**DDHD2, Triacylglycerol hydrolase DDHD2, Homo sapiens (entries 1 to 157 of 315)**

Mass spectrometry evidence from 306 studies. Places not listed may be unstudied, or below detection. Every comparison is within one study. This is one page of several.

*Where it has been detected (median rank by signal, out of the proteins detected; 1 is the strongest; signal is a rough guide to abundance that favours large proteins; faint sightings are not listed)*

- mammary xenograft tumor (Homo sapiens with Mus musculus); rank 1300 of 8100 (1 study)
- monocyte-derived mature dendritic cells (Homo sapiens with Human alphaherpesvirus 2); rank 1000 of 3900 (1 study)
- high-grade glioma; rank 1200 of 4600 (1 study)
- mature monocyte-derived dendritic cells (Homo sapiens with human herpesvirus 2); rank 1100 of 3800 (1 study)
- KG-1 cells; rank 1600 of 6000 (1 study)
- subcutaneous adipose tissue; rank 1500 of 3900 (1 study)
- bronchial epithelial cells; rank 1900 of 5500 (1 study)
- monocyte-derived mature dendritic cells (Homo sapiens with Human alphaherpesvirus 1); rank 1600 of 3900 (1 study)
- platelets; rank 1500 of 3300 (2 studies, 880 to 2100)
- bronchial epithelial cells (Homo sapiens with Severe acute respiratory syndrome-related coronavirus); rank 1900 of 5400 (1 study)
- iPSC-derived cortical neurons; rank 1900 of 5500 (2 studies, 1900 to 2000)
- iPSC-derived neuronal cells; rank 2300 of 7600 (1 study)
- COR-L24 cells; rank 2500 of 8500 (1 study)
- cardiac organoids; rank 2200 of 6600 (1 study)
- bronchial epithelial cells (Homo sapiens with Severe acute respiratory syndrome coronavirus 2); rank 2000 of 5400 (1 study)
- white matter; rank 2300 of 6900 (1 study)
- KCNR cells; rank 2600 of 8700 (1 study)
- MAST109 cells; rank 2700 of 8700 (1 study)
- Mast97 cells; rank 2700 of 8700 (1 study)
- substantia nigra; rank 2100 of 5000 (2 studies, 1600 to 2700)
- iPSC-derived retinal pigment epithelium; rank 2700 of 7600 (1 study)
- NALM-6 cells; rank 2800 of 8100 (1 study)
- medulloblastoma tumor; rank 2900 of 8300 (1 study)
- prefrontal cortex; rank 3000 of 8500 (1 study)
- temporal cortex; rank 2300 of 4800 (2 studies, 2000 to 2500)
- cultured breast cell line; rank 2800 of 6900 (1 study)
- Hs 578T cells; rank 2500 of 5500 (1 study)
- iPSC-derived myoblasts; rank 2500 of 5700 (1 study)
- MFM223 and MDA-MB-231 cells; rank 2800 of 6900 (1 study)
- perirhinal cortex; rank 2400 of 4900 (1 study)
- SNU-C5 cells (Homo sapiens with Escherichia coli); rank 3300 of 9100 (1 study)
- 1BR3-hTERT cells; rank 2900 of 7400 (1 study)
- cerebral cortex; rank 2600 of 5500 (4 studies, 990 to 3500)
- frontal cortex; rank 2200 of 4100 (3 studies, 2000 to 2900)
- lung; rank 3500 of 9800 (2 studies, 1500 to 5500)
- KG-1a cells; rank 2700 of 6000 (1 study)
- cortical organoids; rank 2600 of 5500 (2 studies, 2100 to 3200)
- SNU-C5 cells; rank 3300 of 8000 (1 study)
- premotor cortex; rank 2300 of 3700 (1 study)
- sensorimotor cortex; rank 2100 of 3200 (1 study)
- OVCAR-8 cells; rank 2900 of 6000 (1 study)
- T47D cells; rank 2600 of 4800 (1 study)
- iPSC-derived dopaminergic neurons; rank 3500 of 8800 (1 study)
- MRC-5 cells; rank 2900 of 5900 (1 study)
- induced neurons; rank 3400 of 7800 (2 studies, 1300 to 5500)
- cancer cell lines; rank 3200 of 6900 (2 studies, 2800 to 3700)
- MRC-5 cells (Homo sapiens with Simian adenovirus Y25 with Severe acute respiratory syndrome coronavirus 2); rank 3000 of 5900 (1 study)
- Purkinje cells; rank 2300 of 3400 (1 study)
- choroid plexus organoids; rank 3100 of 6300 (1 study)
- cerebellum; rank 2300 of 3300 (2 studies, 2000 to 2600)
- KBM-7 cells; rank 3500 of 7500 (1 study)
- occipital cortex; rank 2500 of 3800 (1 study)
- medulloblastoma; rank 3500 of 7700 (2 studies, 2900 to 4100)
- D283 Med cells; rank 3900 of 9600 (1 study)
- cerebral organoids; rank 3200 of 6500 (4 studies, 2000 to 3500)
- brain; rank 2900 of 5100 (3 studies, 1600 to 3700)
- jejunal enterocytes; rank 3200 of 6200 (1 study)
- BT-549 cells; rank 3400 of 7000 (3 studies, 2200 to 4300)
- jejunal mucosa; rank 3300 of 6400 (1 study)
- CA1 region of hippocampus; rank 3000 of 5300 (1 study)
- JJN-3 cells; rank 3800 of 8400 (1 study)
- RS4;11 cells; rank 3200 of 5800 (1 study)
- pancreatic islets; rank 3500 of 6900 (1 study)
- A549-hACE2 cells (Homo sapiens with Severe acute respiratory syndrome coronavirus 2); rank 3400 of 6700 (1 study)
- cancer-associated fibroblasts; rank 3400 of 6700 (2 studies, 2700 to 4100)
- A549-hACE2 cells; rank 3400 of 6700 (1 study)
- EOL-1 cells; rank 3200 of 5900 (1 study)
- hippocampus; rank 2900 of 4800 (3 studies, 2900 to 3400)
- adrenal gland; rank 3500 of 6900 (2 studies, 3100 to 4000)
- SH-SY5Y cells; rank 3900 of 8600 (8 studies, middle half 3600 to 4400)
- retinal pigment epithelium; rank 3600 of 7100 (1 study)
- HEL92.1.7 cells; rank 3200 of 5800 (1 study)
- glioma stem cells; rank 3600 of 7000 (1 study)
- MNT-1 cells; rank 3200 of 5800 (2 studies, 2500 to 4000)
- neural stem cells; rank 3900 of 8400 (2 studies, 3300 to 4400)
- NCI-H929 cells; rank 3900 of 8500 (1 study)
- A673 cells; rank 3400 of 6300 (1 study)
- brain endothelial cells; rank 4000 of 8500 (1 study)
- RC-K8 cells; rank 3900 of 7800 (1 study)
- MDA-MB-468 cells; rank 4100 of 8800 (2 studies, 3300 to 4900)
- U2OS cells; rank 4200 of 9300 (2 studies, 1500 to 6900)
- hepatic stellate cells; rank 3500 of 6400 (1 study)
- pancreatic stellate cells; rank 2900 of 4200 (1 study)
- OCI-AML5 cells; rank 3400 of 5900 (1 study)
- HaCaT cells (Homo sapiens with Human alphaherpesvirus 1); rank 3600 of 6600 (1 study)
- UT-7 cells; rank 3400 of 5900 (1 study)
- synovial fibroblasts; rank 3500 of 6000 (1 study)
- LP-1 cells; rank 4000 of 8100 (1 study)
- ME-1 cells; rank 3400 of 5800 (1 study)
- cultured adipocytes; rank 3500 of 6000 (1 study)
- QBI-293 cells; rank 3800 of 7000 (1 study)
- pancreas; rank 3400 of 5500 (2 studies, 2400 to 4300)
- Jurkat cells; rank 4000 of 7600 (6 studies, 2700 to 5300)
- K562 cells; rank 3900 of 7300 (9 studies, middle half 3800 to 4200)
- U-937 cells; rank 3000 of 4400 (2 studies, 2000 to 4000)
- SW620 cells; rank 3900 of 7200 (2 studies, 3500 to 4200)
- lentoid bodies; rank 4300 of 8700 (1 study)
- blood outgrowth endothelial cells; rank 4200 of 8300 (1 study)
- HUVEC; rank 4300 of 8500 (3 studies, 3800 to 5500)
- lung endothelial cells; rank 4300 of 8500 (1 study)
- pancreatic tumor; rank 4200 of 8200 (2 studies, 4000 to 4400)
- K029A cells; rank 3700 of 6300 (1 study)
- MM6 cells; rank 3600 of 5900 (1 study)
- THP-1 cells; rank 3600 of 5900 (3 studies, 3000 to 4700)
- kidney endothelial cells; rank 4300 of 8500 (1 study)
- SUM159PT cells; rank 3800 of 6800 (2 studies, 3700 to 4000)
- aortic endothelial cells; rank 4300 of 8600 (1 study)
- Flp-In T-REx 293 cells; rank 4300 of 8300 (1 study)
- glioblastoma cells; rank 4000 of 7200 (3 studies, 3800 to 6100)
- liver endothelial cells; rank 4300 of 8400 (1 study)
- OPM-2 cells; rank 4200 of 8100 (1 study)
- iPSC-derived neural cells; rank 4300 of 8300 (1 study)
- iPSC-derived neurons; rank 4100 of 7500 (4 studies, 3100 to 5200)
- SET-2 cells; rank 3700 of 5900 (1 study)
- LNCaP AI cells; rank 3900 of 6700 (1 study)
- PNT1A cells; rank 3500 of 5300 (1 study)
- bone marrow mesenchymal stromal cells; rank 3700 of 5800 (1 study)
- soleus muscle; rank 3700 of 5800 (1 study)
- OV81.2 cells; rank 4100 of 7200 (1 study)
- OCI-Ly1 cells; rank 4300 of 7900 (1 study)
- Caco-2 cells; rank 3500 of 5200 (1 study)
- skin; rank 3600 of 5400 (1 study)
- KM12SM cells; rank 4000 of 6700 (1 study)
- Calu-3 cells (Homo sapiens with Severe acute respiratory syndrome coronavirus 2); rank 4300 of 7500 (2 studies, 3700 to 4900)
- HAP1 cells; rank 4300 of 7600 (5 studies, 3800 to 5300)
- A549 cells (Homo sapiens with Simian adenovirus Y25 with Severe acute respiratory syndrome coronavirus 2); rank 4000 of 6400 (1 study)
- cardiac endothelial cells; rank 4600 of 8400 (1 study)
- HCT116 cells; rank 4600 of 8400 (4 studies, 3500 to 6200)
- HEK293 cells; rank 4400 of 7900 (16 studies, middle half 4200 to 5100)
- NCI-H1568 cells; rank 4200 of 7200 (1 study)
- placenta barrier model; rank 4200 of 7000 (1 study)
- LS180 cells; rank 5200 of 11000 (1 study)
- hESC-derived organoids; rank 4200 of 7200 (1 study)
- EA.hy926 cells; rank 4400 of 7900 (2 studies, 4400 to 4500)
- A-498 cells; rank 4300 of 7400 (1 study)
- testis; rank 3800 of 5700 (1 study)
- melanoma; rank 4300 of 7300 (1 study)
- OECM-1 cells; rank 4100 of 6700 (1 study)
- 2-cell embryo; rank 3900 of 6100 (1 study)
- BT-474 cells; rank 4300 of 7300 (2 studies, 2500 to 6200)
- Mono-Mac-6 cells; rank 3900 of 6000 (1 study)
- right atrium; rank 3700 of 5300 (1 study)
- 1321N1 cells; rank 5300 of 11000 (1 study)
- breast; rank 4400 of 7300 (1 study)
- lymphoma cell lines; rank 4900 of 9100 (1 study)
- peripheral blood mononuclear cells; rank 4100 of 6300 (1 study)
- neural progenitor cells; rank 4400 of 7500 (2 studies, 4000 to 4900)
- A549 cells; rank 4400 of 7200 (13 studies, middle half 4000 to 4800)
- HEK293T cells; rank 4400 of 7400 (14 studies, middle half 4100 to 4800)
- PC-3 cells; rank 4500 of 7500 (4 studies, 3400 to 4800)
- thoracic aorta; rank 4300 of 6800 (1 study)
- telencephalic organoids; rank 4000 of 5900 (1 study)
- Huh7 cells (Homo sapiens with MERS coronavirus); rank 4300 of 6900 (1 study)
- colorectal cancer organoids; rank 4200 of 6400 (1 study)
- PL-21 cells; rank 3900 of 5700 (1 study)
- T-REx-293 cells; rank 4400 of 7100 (2 studies, 3600 to 5200)
- left ventricle; rank 4100 of 6100 (2 studies, 3500 to 4700)